== Mitochondrial import inner membrane translocase subunit TIM50 (TIM50), Candida albicans ==

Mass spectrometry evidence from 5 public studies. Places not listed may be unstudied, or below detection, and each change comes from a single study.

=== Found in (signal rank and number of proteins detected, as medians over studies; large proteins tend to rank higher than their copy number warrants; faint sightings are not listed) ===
cultured cells  no. 620 of 3600 (3 studies, 610 to 1300)
bone marrow-derived macrophages (Mus musculus with Candida albicans)  no. 2300 of 9300 (1 study)

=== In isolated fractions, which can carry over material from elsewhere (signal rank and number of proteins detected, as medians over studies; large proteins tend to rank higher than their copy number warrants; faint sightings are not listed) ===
cultured cells, mitochondria  no. 200 of 2000 (1 study)